**GDI2 (Rab GDP dissociation inhibitor beta), Homo sapiens (entries 1 to 284 of 1424)**

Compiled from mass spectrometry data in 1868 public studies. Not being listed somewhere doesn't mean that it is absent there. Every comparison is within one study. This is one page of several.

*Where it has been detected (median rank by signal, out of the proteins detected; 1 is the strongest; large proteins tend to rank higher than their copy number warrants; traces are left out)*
* iPSC-derived dopaminergic neurons: no. 41 of 8800 (1 study)
* COR-L24 cells: no. 55 of 8500 (1 study)
* GP2d cells: no. 56 of 6200 (1 study)
* LS1034 cells: no. 66 of 7900 (1 study)
* lentoid bodies: no. 70 of 8700 (1 study)
* RS4;11 cells: no. 58 of 5800 (1 study)
* internal thoracic artery endothelial cells: no. 43 of 3000 (1 study)
* OCI-Ly1 cells: no. 70 of 7900 (1 study)
* Flp-In 293 cells: no. 72 of 7700 (1 study)
* hippocampal graft (Homo sapiens with Mus musculus): no. 75 of 7600 (1 study)
* patient-derived tumoroids: no. 70 of 6600 (1 study)
* JeKo-1 cells: no. 65 of 5500 (1 study)
* NALM-6 cells: no. 81 of 8100 (1 study)
* triple-negative breast cancer cells: no. 44 of 2300 (1 study)
* naive B cells: no. 54 of 3300 (2 studies, 53 to 55)
* WaGa cells (Homo sapiens with Merkel cell polyomavirus): no. 61 of 4200 (1 study)
* MNT-1 cells: no. 73 of 5800 (2 studies, 47 to 99)
* A549-hACE2 cells (Homo sapiens with Severe acute respiratory syndrome coronavirus 2): no. 79 of 6700 (1 study)
* HMy2.C1R cells: no. 85 of 7700 (1 study)
* pluripotent stem cell-derived neurons: no. 62 of 4100 (1 study)
* memory T cells: no. 73 of 5500 (1 study)
* lung microvascular endothelial cells: no. 68 of 4600 (1 study)
* H9 embryonic stem cells: no. 69 of 4600 (1 study)
* EGI-1 cells: no. 79 of 5800 (1 study)
* LS180 cells: no. 110 of 11000 (1 study)
* A549-hACE2 cells: no. 86 of 6700 (1 study)
* SW1990 cells: no. 89 of 7000 (1 study)
* HEK293 Flp-In cells: no. 98 of 8400 (1 study)
* pancreatic β-like cell spheroids: no. 52 of 2400 (1 study)
* Kasumi-1 cells: no. 72 of 4500 (3 studies, 47 to 130)
* TT cells: no. 97 of 8100 (1 study)
* intestinal epithelial cell monolayers: no. 80 of 5500 (1 study)
* MDA-MB-415 cells: no. 70 of 4000 (1 study)
* EOL-1 cells: no. 87 of 5900 (1 study)
* OVCAR-8 cells: no. 89 of 6000 (3 studies, 42 to 140)
* Panc 10.05 cells: no. 85 of 5500 (1 study)
* placenta barrier model: no. 99 of 7000 (1 study)
* AsPC-1 cells: no. 75 of 4000 (3 studies, 50 to 110)
* A549 cells (Homo sapiens with Influenza B virus): no. 87 of 5300 (1 study)
* iPSC-derived astrocytes (Homo sapiens with JC polyomavirus): no. 100 of 7600 (1 study)
* OE19 cells: no. 69 of 3200 (1 study)
* microglia: no. 100 of 7200 (1 study)
* MRC-5 cells (Homo sapiens with Simian adenovirus Y25 with Severe acute respiratory syndrome coronavirus 2): no. 94 of 5900 (1 study)
* A549 cells (Homo sapiens with Simian adenovirus Y25 with Severe acute respiratory syndrome coronavirus 2): no. 98 of 6400 (1 study)
* mature monocyte-derived dendritic cells (Homo sapiens with human herpesvirus 2): no. 76 of 3800 (1 study)
* dental pulp stem cells: no. 81 of 4400 (1 study)
* LOUCY cells: no. 76 of 3600 (1 study)
* BT40 cells: no. 87 of 4600 (1 study)
* GSC456 glioblastoma stem cells: no. 110 of 7000 (1 study)
* NT2-D1 cells: no. 89 of 4800 (1 study)
* MDA-MB-468 cells: no. 96 of 5600 (5 studies, 65 to 160)
* organotypic epidermis: no. 100 of 6700 (1 study)
* SKOV3-IP1 cells: no. 100 of 6300 (1 study)
* kidney tubular epithelial cells: no. 120 of 9200 (1 study)
* hTERT RPE-1 cells: no. 110 of 7100 (3 studies, 82 to 310)
* SCaBER cells: no. 96 of 5400 (1 study)
* PeTa cells: no. 81 of 3700 (1 study)
* mature monocyte-derived dendritic cells (Homo sapiens with human herpesvirus 1): no. 83 of 3800 (1 study)
* A1847 cells: no. 91 of 4400 (1 study)
* naive T cells: no. 100 of 5400 (1 study)
* ovarian tumor: no. 120 of 7300 (3 studies, 110 to 140)
* KARPAS-45 cells: no. 80 of 3400 (1 study)
* monocyte-derived mature dendritic cells (Homo sapiens with Human alphaherpesvirus 2): no. 86 of 3900 (1 study)
* mammary epithelial and breast cancer cell lines: no. 91 of 4300 (1 study)
* A673 cells: no. 110 of 5900 (2 studies, 68 to 150)
* LM2 cells: no. 120 of 7400 (1 study)
* lymphoblastoid cells: no. 84 of 3600 (2 studies, 58 to 110)
* choroid plexus organoids: no. 110 of 6300 (1 study)
* TEX cells: no. 120 of 6800 (1 study)
* CD34+ hematopoietic stem/progenitor cells: no. 120 of 7000 (1 study)
* adrenal medulla: no. 70 of 2400 (1 study)
* Burkitt lymphoma tumor: no. 99 of 4900 (1 study)
* low-density neutrophils: no. 81 of 3200 (1 study)
* SK-MEL-239 cells: no. 98 of 4700 (1 study)
* T-REx-293 cells: no. 120 of 7100 (2 studies, 110 to 130)
* 2-cell embryo: no. 110 of 6100 (1 study)
* HLE-B3 cells: no. 98 of 4600 (1 study)
* AML blasts: no. 110 of 5800 (2 studies, 66 to 150)
* mature monocyte-derived dendritic cells: no. 89 of 3800 (1 study)
* T47D cells: no. 94 of 4300 (8 studies, middle half 74 to 120)
* MFM223 and MDA-MB-231 cells: no. 120 of 6900 (1 study)
* B-ALL cells: no. 62 of 1800 (1 study)
* iPSC-derived myoblasts: no. 110 of 5700 (1 study)
* Ewing sarcoma xenograft tumors (Homo sapiens with Mus musculus): no. 110 of 5600 (1 study)
* cerebral thrombus: no. 34 of 530 (1 study)
* monocyte-derived mature dendritic cells: no. 92 of 3900 (1 study)
* cortical organoids: no. 100 of 4800 (5 studies, 74 to 260)
* monocyte-derived mature dendritic cells (Homo sapiens with Human alphaherpesvirus 1): no. 93 of 3900 (1 study)
* UM-UC-3 cells: no. 96 of 4100 (2 studies, 92 to 100)
* HAP1 cells: no. 130 of 7000 (12 studies, middle half 110 to 170)
* iPSC-derived midbrain dopaminergic neurons: no. 130 of 6800 (2 studies, 120 to 140)
* prostate tumor xenograft: no. 59 of 1500 (1 study)
* CD8+ CAR-T cells: no. 120 of 6400 (1 study)
* ECRF24 cells: no. 88 of 3300 (1 study)
* meibomian gland carcinoma cells: no. 94 of 3800 (1 study)
* enteroids: no. 120 of 6300 (1 study)
* pancreatic duct-like organoids: no. 110 of 5200 (2 studies, 97 to 120)
* germinal vesicle oocytes: no. 120 of 6000 (1 study)
* OECM-1 cells: no. 130 of 6700 (1 study)
* dermal lymphatic endothelial cells: no. 110 of 4600 (1 study)
* H4 neuroglioma cells: no. 92 of 3500 (1 study)
* Ramos cells: no. 100 of 4500 (5 studies, 78 to 160)
* ME-1 cells: no. 120 of 5800 (1 study)
* differentiated neural progenitor cells: no. 120 of 5900 (1 study)
* iPSC-derived cardiomyocyte differentiation culture: no. 100 of 4400 (1 study)
* RKO cells: no. 120 of 5200 (9 studies, middle half 110 to 150)
* UT-7 cells: no. 120 of 5900 (1 study)
* brain microvascular endothelial cells: no. 110 of 4900 (5 studies, 110 to 200)
* LGG275 astrocytoma cells: no. 120 of 5300 (1 study)
* HEL92.1.7 cells: no. 120 of 5800 (1 study)
* myospheres: no. 80 of 2500 (1 study)
* ReN-derived astrocytes: no. 79 of 2300 (1 study)
* osteoblasts: no. 140 of 7100 (1 study)
* CCRF-CEM cells: no. 100 of 3600 (1 study)
* iPSC-derived microglia: no. 120 of 4800 (4 studies, 56 to 170)
* SK-N-BE(2) cells (Homo sapiens with Human alphaherpesvirus 3): no. 120 of 5600 (1 study)
* N/TERT keratinocytes: no. 120 of 4700 (1 study)
* 92-1 cells: no. 92 of 2900 (1 study)
* U-87 MG cells: no. 120 of 5200 (4 studies, 58 to 220)
* bladder cancer cell lines: no. 120 of 4900 (1 study)
* acute myeloid leukemia cells: no. 110 of 4300 (1 study)
* SK-BR-3 cells: no. 130 of 5600 (3 studies, 90 to 580)
* iPSC-derived macrophages: no. 120 of 4500 (4 studies, 56 to 340)
* reticulocytes: no. 59 of 1200 (1 study)
* cultured cancer cells: no. 160 of 8300 (1 study)
* A431/CCKBR cells: no. 100 of 3500 (1 study)
* adipocytes: no. 110 of 3700 (2 studies, 53 to 160)
* HFFF2 cells: no. 140 of 6700 (1 study)
* THP-1 cells (Homo sapiens with Mycobacterium marinum): no. 96 of 3100 (1 study)
* SK-MEL-2 cells: no. 140 of 6600 (1 study)
* C3A cells: no. 100 of 3400 (1 study)
* MKL-1 cells (Homo sapiens with Merkel cell polyomavirus): no. 110 of 3900 (1 study)
* Caco-2 cells: no. 120 of 4500 (7 studies, 41 to 200)
* BJ-5ta cells: no. 140 of 6400 (1 study)
* ALL-SIL cells: no. 100 of 3300 (1 study)
* HCCLM3 cells: no. 140 of 5800 (1 study)
* adipose tissue mast cells: no. 97 of 3000 (1 study)
* SNU-475 cells: no. 57 of 1000 (1 study)
* hepatic progenitor cells: no. 100 of 3400 (1 study)
* HBEC3-KT cells: no. 120 of 4600 (1 study)
* NCI-H838 cells: no. 100 of 3100 (1 study)
* PL45 cells: no. 90 of 2500 (1 study)
* KBM-7 cells: no. 160 of 7500 (1 study)
* oocytes: no. 79 of 1900 (1 study)
* MEL202 R625G-DEG cells: no. 160 of 7900 (1 study)
* Jurkat cells: no. 140 of 5600 (19 studies, middle half 96 to 160)
* Caco-2 cells (Homo sapiens with Severe acute respiratory syndrome coronavirus 2): no. 130 of 5100 (4 studies, 68 to 200)
* PEER cells: no. 110 of 3400 (1 study)
* induced pluripotent stem cells: no. 150 of 7000 (20 studies, middle half 120 to 200)
* SK-N-BE(2) cells: no. 150 of 6600 (2 studies, 120 to 170)
* iPS cells: no. 110 of 3400 (5 studies, 62 to 170)
* LS174T cells: no. 130 of 4700 (2 studies, 120 to 130)
* iPSC-derived cortical neurons: no. 140 of 5500 (2 studies, 91 to 180)
* peripheral blood leukocytes: no. 120 of 4100 (1 study)
* iPSC-derived neural stem cells (Homo sapiens with Dengue virus): no. 71 of 1500 (1 study)
* A549 cells (Homo sapiens with Influenza A virus): no. 160 of 7100 (4 studies, 100 to 330)
* MRC-5 cells: no. 110 of 3500 (3 studies, 87 to 110)
* MV4-11 cells: no. 150 of 6300 (6 studies, 90 to 250)
* monocyte-derived dendritic cells: no. 86 of 2100 (1 study)
* SW480 and SW620 cells: no. 110 of 3700 (1 study)
* glioma stem cells: no. 160 of 7000 (3 studies, 110 to 210)
* activated CD4+ T cells: no. 110 of 3400 (1 study)
* bone marrow stromal cells: no. 100 of 2800 (2 studies, 95 to 100)
* NCI-H929 cells: no. 170 of 8500 (1 study)
* BT-474 cells: no. 140 of 5800 (4 studies, 42 to 200)
* 143B cells: no. 130 of 4500 (1 study)
* CD4+ CAR-T cells: no. 140 of 5100 (1 study)
* SD-1 cells: no. 140 of 5700 (1 study)
* MOLT-4 cells: no. 140 of 5600 (2 studies, 110 to 170)
* pleura: no. 140 of 5500 (1 study)
* podocytes: no. 98 of 2700 (2 studies, 81 to 120)
* OCI cells: no. 100 of 2900 (1 study)
* SET-2 cells: no. 150 of 5900 (1 study)
* HCC1937 cells: no. 120 of 4100 (1 study)
* HepAD38 cells: no. 130 of 4400 (1 study)
* skeletal muscle myotubes: no. 110 of 3400 (2 studies, 39 to 190)
* AC16 cells (Homo sapiens with Severe acute respiratory syndrome coronavirus 2): no. 130 of 4400 (1 study)
* paraganglioma: no. 110 of 3500 (1 study)
* iPSC-derived neurons: no. 160 of 6800 (6 studies, 56 to 220)
* OCI-AML5 cells: no. 150 of 5900 (1 study)
* CD8+ T cell clones: no. 100 of 2800 (1 study)
* thymus: no. 110 of 3100 (1 study)
* testis: no. 120 of 3900 (2 studies, 88 to 160)
* brain organoids (Homo sapiens with Oropouche virus): no. 140 of 5200 (1 study)
* BLM cells: no. 170 of 7700 (1 study)
* OCI-AML3 cells: no. 130 of 4300 (3 studies, 130 to 200)
* MDA-MB-231-LM2 cells: no. 150 of 5600 (1 study)
* myoblasts: no. 100 of 2700 (2 studies, 76 to 130)
* WM-266-4 cells: no. 99 of 2500 (1 study)
* urothelial tumor cells: no. 120 of 3700 (1 study)
* cholangiocytes: no. 170 of 7500 (1 study)
* SK-MEL-147 cells: no. 180 of 8000 (1 study)
* liver sinusoidal endothelial cells: no. 170 of 6800 (1 study)
* RPE1 cells: no. 110 of 3000 (6 studies, 40 to 200)
* induced neurons: no. 160 of 5900 (5 studies, 47 to 210)
* monocyte-derived macrophages: no. 120 of 3400 (11 studies, middle half 94 to 210)
* THP-1 macrophages: no. 120 of 3200 (11 studies, middle half 74 to 240)
* chronic lymphocytic leukemia cells: no. 130 of 3800 (3 studies, 35 to 140)
* pancreatic ductal adenocarcinoma xenograft (Homo sapiens with Mus musculus): no. 110 of 2800 (1 study)
* Tig120 fibroblasts: no. 120 of 3500 (1 study)
* MIA PaCa-2 cells: no. 150 of 5100 (13 studies, middle half 100 to 180)
* hESC-derived organoids: no. 170 of 7200 (1 study)
* lung tumor: no. 140 of 4700 (5 studies, 83 to 250)
* colon mucosa: no. 130 of 3700 (4 studies, 110 to 150)
* AC16 cells: no. 160 of 6500 (2 studies, 150 to 180)
* honeycomb cyst airway: no. 120 of 3500 (1 study)
* MEG-01 cells: no. 180 of 7300 (2 studies, 150 to 200)
* CD4+CCR6+ T cells: no. 140 of 5000 (1 study)
* Patu-T cells: no. 110 of 2800 (1 study)
* 3D bone model: no. 120 of 3300 (1 study)
* neural stem cells: no. 190 of 8400 (2 studies, 150 to 230)
* MCF7 cells: no. 130 of 4100 (38 studies, middle half 92 to 190)
* Hs68 cells: no. 70 of 1200 (1 study)
* endometrium: no. 130 of 4000 (1 study)
* SEM cells: no. 190 of 8100 (1 study)
* CFPAC-1 cells: no. 97 of 2200 (2 studies, 90 to 100)
* brown adipocytes: no. 120 of 3100 (1 study)
* kidney tubulointerstitium: no. 170 of 6800 (1 study)
* bone marrow reticulocytes: no. 87 of 1700 (1 study)
* peripheral blood leukemia cells: no. 160 of 5600 (3 studies, 130 to 180)
* C1R cells: no. 99 of 2200 (1 study)
* WI-38 cells: no. 100 of 2500 (1 study)
* CD34+ bone marrow cells: no. 130 of 4100 (1 study)
* KM12L4a cells: no. 160 of 5600 (1 study)
* A-498 cells: no. 150 of 5300 (2 studies, 140 to 170)
* patient-derived glioblastoma cells: no. 140 of 4100 (1 study)
* DKFZ-BT40 cells: no. 160 of 5600 (1 study)
* iPSC-derived neuronal cells: no. 180 of 7600 (1 study)
* HSB-2 cells: no. 120 of 3300 (1 study)
* HFFF-TERT fibroblasts (Homo sapiens with human cytomegalovirus): no. 160 of 5800 (1 study)
* MOLM-13 cells: no. 150 of 4800 (4 studies, 91 to 220)
* A431 cells: no. 170 of 6200 (4 studies, 84 to 780)
* NCI-H2030 cells: no. 160 of 5600 (2 studies, 150 to 170)
* KG-1 cells: no. 170 of 6000 (1 study)
* iPSC-derived neural stem cells: no. 83 of 1500 (1 study)
* KG-1a cells: no. 170 of 6000 (1 study)
* mitral valve: no. 120 of 3000 (1 study)
* RCC4 cells: no. 170 of 6300 (1 study)
* MM.1S cells: no. 160 of 5600 (8 studies, middle half 110 to 210)
* cerebral organoids: no. 160 of 5400 (9 studies, middle half 98 to 210)
* fibroblasts (Homo sapiens with human cytomegalovirus): no. 180 of 6600 (1 study)
* MOLT-16 cells: no. 120 of 3400 (1 study)
* SK-N-SH cells (Homo sapiens with Severe acute respiratory syndrome coronavirus 2): no. 150 of 4600 (1 study)
* HFFF-TERT fibroblasts (Homo sapiens with Vaccinia virus): no. 180 of 6900 (2 studies)
* coronary artery endothelial cells: no. 140 of 3900 (4 studies, 57 to 200)
* KM12SM cells: no. 180 of 6700 (1 study)
* neural progenitor cells: no. 160 of 5700 (5 studies, 67 to 320)
* OCI-AML2 cells: no. 160 of 5200 (2 studies, 120 to 190)
* HFF-1 cells (Homo sapiens with Human betaherpesvirus 5): no. 160 of 5100 (1 study)
* HFFF2 cells (Homo sapiens with Human betaherpesvirus 5): no. 180 of 6800 (1 study)
* SCC13 cells: no. 140 of 4400 (1 study)
* KMS-34 cells: no. 150 of 4700 (1 study)
* temporal lobe: no. 140 of 3800 (1 study)
* SUIT-2.028 cells: no. 92 of 1700 (1 study)
* iPSC-derived midbrain progenitor cells: no. 180 of 6700 (1 study)
* fibroblasts (Homo sapiens with Murine respirovirus): no. 190 of 7300 (1 study)
* bone marrow mesenchymal progenitor cells: no. 130 of 3500 (1 study)
* U2OS cells: no. 150 of 4800 (20 studies, middle half 71 to 260)
* cardiac endothelial cells: no. 200 of 8400 (1 study)
* blastocyst: no. 170 of 5800 (1 study)
* K562 cells: no. 170 of 5900 (24 studies, middle half 120 to 210)
* retinal pigment epithelium: no. 190 of 7100 (1 study)
* 1321N1 cells: no. 230 of 11000 (1 study)
* skin mast cells: no. 120 of 2900 (1 study)
* embryonic stem cells: no. 190 of 7100 (6 studies, 89 to 530)
* red blood cells: no. 50 of 480 (8 studies, middle half 46 to 64)
* BJ fibroblasts: no. 110 of 2500 (1 study)
* induced regulatory T cells: no. 130 of 3500 (1 study)
* A549 cells: no. 180 of 6200 (32 studies, middle half 140 to 240)
* dermal fibroblasts: no. 170 of 5300 (10 studies, middle half 110 to 240)
* pancreatic cancer cell lines: no. 140 of 3500 (1 study)
* monocytes: no. 120 of 2900 (4 studies, 100 to 140)
* colon goblet cells: no. 190 of 6800 (1 study)
* SU-DIPGXIII cells: no. 120 of 2600 (1 study)
* medulla oblongata: no. 120 of 2900 (1 study)
* HFFF-TERT fibroblasts: no. 190 of 6900 (2 studies, 180 to 200)
* endometrial stromal cells: no. 82 of 1300 (1 study)
* SIG-M5 cells: no. 180 of 5800 (1 study)
* OPM-2 cells: no. 210 of 8100 (1 study)
* neutrophils: no. 130 of 3100 (4 studies, 86 to 140)
* 2102Ep cells: no. 130 of 3200 (1 study)
* HPB-ALL cells: no. 130 of 3200 (1 study)
* monocytes (Homo sapiens with Zika virus): no. 120 of 2800 (1 study)
* brain: no. 150 of 4300 (6 studies, 39 to 310)